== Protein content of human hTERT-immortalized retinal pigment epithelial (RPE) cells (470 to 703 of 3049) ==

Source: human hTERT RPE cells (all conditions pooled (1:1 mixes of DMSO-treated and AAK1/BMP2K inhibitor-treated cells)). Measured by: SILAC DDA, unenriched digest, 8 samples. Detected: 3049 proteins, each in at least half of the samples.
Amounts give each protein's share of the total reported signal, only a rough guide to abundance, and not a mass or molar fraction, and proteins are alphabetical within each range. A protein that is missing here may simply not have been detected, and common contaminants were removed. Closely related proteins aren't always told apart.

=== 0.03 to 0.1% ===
gene	name
ADH5	Alcohol dehydrogenase class-3
CDC37	Hsp90 co-chaperone Cdc37
ECHS1	Enoyl-CoA hydratase, mitochondrial
ENO2	Gamma-enolase
ERP29	Endoplasmic reticulum resident protein 29
H1-4	Histone H1.4
KARS1	Lysine--tRNA ligase
KPNA4	Importin subunit alpha-3
PDLIM7	PDZ and LIM domain protein 7
RBBP7	Histone-binding protein RBBP7
RPL36	Large ribosomal subunit protein eL36
RUVBL1	RuvB-like 1

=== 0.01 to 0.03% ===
gene	protein_name
ABRACL	Costars family protein ABRACL
ACADVL	Very long-chain specific acyl-CoA dehydrogenase, mitochondrial
ACAT1	Acetyl-CoA acetyltransferase, mitochondrial
ACAT2	Acetyl-CoA acetyltransferase, cytosolic
ACO1	Cytoplasmic aconitate hydratase
ACO2	Aconitate hydratase, mitochondrial
ADK	Adenosine kinase
AHNAK2	Protein AHNAK2
AK2	Adenylate kinase 2, mitochondrial
AKR1A1	Aldo-keto reductase family 1 member A1
ALDH9A1	4-trimethylaminobutyraldehyde dehydrogenase
ANP32B	Acidic leucine-rich nuclear phosphoprotein 32 family member B
ANXA11	Annexin A11
ANXA7	Annexin A7
AP2A1	AP-2 complex subunit alpha-1
APEX1	DNA repair nuclease/redox regulator APEX1
ARCN1	Coatomer subunit delta
ARHGAP1	Rho GTPase-activating protein 1
ARL3	ADP-ribosylation factor-like protein 3
ARPC3	Actin-related protein 2/3 complex subunit 3
ARPC5	Actin-related protein 2/3 complex subunit 5
ATP2A2	Sarcoplasmic/endoplasmic reticulum calcium ATPase 2
ATP5PO	ATP synthase peripheral stalk subunit OSCP, mitochondrial
ATP6V1A	V-type proton ATPase catalytic subunit A
ATP6V1B2	V-type proton ATPase subunit B, brain isoform
BANF1	Barrier-to-autointegration factor
BTF3L4	Transcription factor BTF3 homolog 4
CAD	Multifunctional protein CAD
CAPN1	Calpain-1 catalytic subunit
CAST	Calpastatin
CAVIN1	Caveolae-associated protein 1
CBX3	Chromobox protein homolog 3
CD59	CD59 glycoprotein
CDC42	Cell division control protein 42 homolog
CDK1	Cyclin-dependent kinase 1
CLTA	Clathrin light chain A
CMPK1	UMP-CMP kinase
CNDP2	Cytosolic non-specific dipeptidase
CPSF6	Cleavage and polyadenylation specificity factor subunit 6
CSNK2A1	Casein kinase II subunit alpha
CSRP1	Cysteine and glycine-rich protein 1
CTNNB1	Catenin beta-1
CTPS1	CTP synthase 1
CTSB	Cathepsin B
CYB5R3	NADH-cytochrome b5 reductase 3
CYCS	Cytochrome c
DARS1	Aspartate--tRNA ligase, cytoplasmic
DBI	Acyl-CoA-binding protein
DDAH1	N(G),N(G)-dimethylarginine dimethylaminohydrolase 1
DDOST	Dolichyl-diphosphooligosaccharide--protein glycosyltransferase 48 kDa subunit
DDX17	Probable ATP-dependent RNA helicase DDX17
DDX6	Probable ATP-dependent RNA helicase DDX6
DNM1L	Dynamin-1-like protein
DNMT1	DNA (cytosine-5)-methyltransferase 1
DPY30	Protein dpy-30 homolog
DUT	Deoxyuridine 5'-triphosphate nucleotidohydrolase, mitochondrial
DYNC1I2	Cytoplasmic dynein 1 intermediate chain 2
ECPAS	Proteasome adapter and scaffold protein ECM29
EFTUD2	116 kDa U5 small nuclear ribonucleoprotein component
EHD2	EH domain-containing protein 2
EIF1	Eukaryotic translation initiation factor 1
EIF2S1	Eukaryotic translation initiation factor 2 subunit 1
EIF3D	Eukaryotic translation initiation factor 3 subunit D
EIF3E	Eukaryotic translation initiation factor 3 subunit E
EIF3H	Eukaryotic translation initiation factor 3 subunit H
EIF3I	Eukaryotic translation initiation factor 3 subunit I
EIF3K	Eukaryotic translation initiation factor 3 subunit K
EIF4A3	Eukaryotic initiation factor 4A-III
EIF4B	Eukaryotic translation initiation factor 4B
EIF4G2	Eukaryotic translation initiation factor 4 gamma 2
ELAVL1	ELAV-like protein 1
ESYT1	Extended synaptotagmin-1
ETF1	Eukaryotic peptide chain release factor subunit 1
ETFA	Electron transfer flavoprotein subunit alpha, mitochondrial
FARSB	Phenylalanine--tRNA ligase beta subunit
FKBP3	Peptidyl-prolyl cis-trans isomerase FKBP3
FKBP4	Peptidyl-prolyl cis-trans isomerase FKBP4
FLII	Protein flightless-1 homolog
FUBP1	Far upstream element-binding protein 1
FXR1	RNA-binding protein FXR1
GFPT1	Glutamine--fructose-6-phosphate aminotransferase [isomerizing] 1
GLO1	Lactoylglutathione lyase
GMPS	GMP synthase [glutamine-hydrolyzing]
GNAI2	Guanine nucleotide-binding protein G(i) subunit alpha-2
GNB1	Guanine nucleotide-binding protein G(I)/G(S)/G(T) subunit beta-1
GSPT1	Eukaryotic peptide chain release factor GTP-binding subunit ERF3A
H2AX	Histone H2AX
H2BC21	Histone H2B type 2-E
HARS1	Histidine--tRNA ligase, cytoplasmic
HDGF	Hepatoma-derived growth factor
HNRNPAB	Heterogeneous nuclear ribonucleoprotein A/B
HNRNPH3	Heterogeneous nuclear ribonucleoprotein H3
HNRNPUL2	Heterogeneous nuclear ribonucleoprotein U-like protein 2
HPCAL1	Hippocalcin-like protein 1
IDH1	Isocitrate dehydrogenase [NADP] cytoplasmic
IPO4	Importin-4
ITGA3	Integrin alpha-3
ITGA5	Integrin alpha-5
KHDRBS1	KH domain-containing, RNA-binding, signal transduction-associated protein 1
KLC1	Kinesin light chain 1
KPNA3	Importin subunit alpha-4
LAMP1	Lysosome-associated membrane glycoprotein 1
LRP1	Prolow-density lipoprotein receptor-related protein 1
MACF1	Microtubule-actin cross-linking factor 1, isoforms 1/2/3/4/5
MACROH2A1	Core histone macro-H2A.1
MAPK1	Mitogen-activated protein kinase 1
MCFD2	Multiple coagulation factor deficiency protein 2
MCM2	DNA replication licensing factor MCM2
MCM4	DNA replication licensing factor MCM4
MCM5	DNA replication licensing factor MCM5
MCM6	DNA replication licensing factor MCM6
MCM7	DNA replication licensing factor MCM7
MTAP	S-methyl-5'-thioadenosine phosphorylase
MYH10	Myosin-10
MYH14	Myosin-14
NAA10	N-alpha-acetyltransferase 10
NANS	N-acetylneuraminate-9-phosphate synthase
NAP1L4	Nucleosome assembly protein 1-like 4
NARS1	Asparagine--tRNA ligase, cytoplasmic
NASP	Nuclear autoantigenic sperm protein
NCAPD2	Condensin complex subunit 1
NOP58	Nucleolar protein 58
NPC2	NPC intracellular cholesterol transporter 2
NUDT21	Cleavage and polyadenylation specificity factor subunit 5
NUMA1	Nuclear mitotic apparatus protein 1
PAFAH1B2	Platelet-activating factor acetylhydrolase IB subunit alpha2
PAK2	Serine/threonine-protein kinase PAK 2
PAPSS2	Bifunctional 3'-phosphoadenosine 5'-phosphosulfate synthase 2
PDLIM1	PDZ and LIM domain protein 1
PFKM	ATP-dependent 6-phosphofructokinase, muscle type
PFN2	Profilin-2
PGLS	6-phosphogluconolactonase
PLOD2	Procollagen-lysine,2-oxoglutarate 5-dioxygenase 2
PPP1R14B	Protein phosphatase 1 regulatory subunit 14B
PPP2CA	Serine/threonine-protein phosphatase 2A catalytic subunit alpha isoform
PRPF19	Pre-mRNA-processing factor 19
PRPS1	Ribose-phosphate pyrophosphokinase 1
PSMA2	Proteasome subunit alpha type-2
PSMA3	Proteasome subunit alpha type-3
PSMA6	Proteasome subunit alpha type-6
PSMB1	Proteasome subunit beta type-1
PSMB2	Proteasome subunit beta type-2
PSMC1	26S proteasome regulatory subunit 4
PSMC5	26S proteasome regulatory subunit 8
PSMD12	26S proteasome non-ATPase regulatory subunit 12
PSMD14	26S proteasome non-ATPase regulatory subunit 14
PSMD3	26S proteasome non-ATPase regulatory subunit 3
PSMD6	26S proteasome non-ATPase regulatory subunit 6
PSMD7	26S proteasome non-ATPase regulatory subunit 7
PSME2	Proteasome activator complex subunit 2
PSME3	Proteasome activator complex subunit 3
PUF60	Poly(U)-binding-splicing factor PUF60
PXN	Paxillin
RAB11B	Ras-related protein Rab-11B
RAB7A	Ras-related protein Rab-7a
RBM3	RNA-binding protein 3
RCN1	Reticulocalbin-1
RECQL	ATP-dependent DNA helicase Q1
RPL31	Large ribosomal subunit protein eL31
RPL34	Large ribosomal subunit protein eL34
RPL35	Large ribosomal subunit protein uL29
RPL35A	Large ribosomal subunit protein eL33
RPN2	Dolichyl-diphosphooligosaccharide--protein glycosyltransferase subunit 2
RPS26	Small ribosomal subunit protein eS26
RPS27	Small ribosomal subunit protein eS27
RRM1	Ribonucleoside-diphosphate reductase large subunit
RRM2	Ribonucleoside-diphosphate reductase subunit M2
RSL1D1	Ribosomal L1 domain-containing protein 1
RTCB	RNA-splicing ligase RtcB homolog
RTRAF	RNA transcription, translation and transport factor protein
RUVBL2	RuvB-like 2
S100A10	Protein S100-A10
S100A13	Protein S100-A13
S100A16	Protein S100-A16
SAR1A	Small COPII coat GTPase SAR1A
SARS1	Serine--tRNA ligase, cytoplasmic
SEC13	Protein SEC13 homolog
SEC22B	Vesicle-trafficking protein SEC22b
SEC23A	Protein transport protein Sec23A
SEC31A	Protein transport protein Sec31A
SERPINE1	Plasminogen activator inhibitor 1
SF1	Splicing factor 1
SF3B1	Splicing factor 3B subunit 1
SF3B2	Splicing factor 3B subunit 2
SKP1	S-phase kinase-associated protein 1
SLC25A3	Solute carrier family 25 member 3
SLC3A2	Amino acid transporter heavy chain SLC3A2
SMS	Spermine synthase
SNRNP70	U1 small nuclear ribonucleoprotein 70 kDa
SNRPD2	Small nuclear ribonucleoprotein Sm D2
SNRPD3	Small nuclear ribonucleoprotein Sm D3
SQSTM1	Sequestosome-1
SRM	Spermidine synthase
SRSF1	Serine/arginine-rich splicing factor 1
SRSF2	Serine/arginine-rich splicing factor 2
SRSF6	Serine/arginine-rich splicing factor 6
SSRP1	FACT complex subunit SSRP1
ST13	Hsc70-interacting protein
TARDBP	TAR DNA-binding protein 43
TFRC	Transferrin receptor protein 1
THOP1	Thimet oligopeptidase
THRAP3	Thyroid hormone receptor-associated protein 3
TMOD3	Tropomodulin-3
TMPO	Lamina-associated polypeptide 2, isoform alpha
TPD52L2	Tumor protein D54
TPM1	Tropomyosin alpha-1 chain
TPR	Nucleoprotein TPR
TRAP1	Heat shock protein 75 kDa, mitochondrial
TUBA1C	Tubulin alpha-1C chain
U2AF1	Splicing factor U2AF 35 kDa subunit
UBA2	SUMO-activating enzyme subunit 2
UBAP2L	Ubiquitin-associated protein 2-like
UBE2D3	Ubiquitin-conjugating enzyme E2 D3
UBE2I	SUMO-conjugating enzyme UBC9
UBQLN1	Ubiquilin-1
UGGT1	UDP-glucose:glycoprotein glucosyltransferase 1
UNC45A	Protein unc-45 homolog A
UQCRC1	Cytochrome b-c1 complex subunit 1, mitochondrial
UQCRC2	Cytochrome b-c1 complex subunit 2, mitochondrial
USP14	Ubiquitin carboxyl-terminal hydrolase 14
VASP	Vasodilator-stimulated phosphoprotein
YWHAH	14-3-3 protein eta